**Danio rerio Histone-lysine N-methyltransferase SETDB1-B (setdb1b) [Q08BR4]**

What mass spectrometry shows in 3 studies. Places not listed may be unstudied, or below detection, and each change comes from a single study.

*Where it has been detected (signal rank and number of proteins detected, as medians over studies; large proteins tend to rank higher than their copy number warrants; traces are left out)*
• embryo [#2200 of 7700 (1 study)]
• PAC2 cells [#3900 of 6400 (1 study)]
• larval trunk [#4700 of 6800 (1 study)]